Arabidopsis thaliana HLP1 (RNA-binding (RRM/RBD/RNP motifs) family protein)

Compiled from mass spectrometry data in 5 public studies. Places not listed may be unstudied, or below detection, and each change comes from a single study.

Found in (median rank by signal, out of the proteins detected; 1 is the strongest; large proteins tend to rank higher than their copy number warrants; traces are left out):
• mature pollen  rank 800 of 3700 (1 study)
• seed  rank 2500 of 7800 (1 study)
• shoot  rank 2400 of 3700 (1 study)
• whole plant  rank 6000 of 10000 (1 study)

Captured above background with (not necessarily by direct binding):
• U1 snRNA pull-down vs lacZ control oligonucleotide [formaldehyde-crosslinked seedlings of Arabidopsis thaliana, snRNA pull-downs with biotinylated antisense oligonucleotides]: quantified only in U1 snRNA (n=3)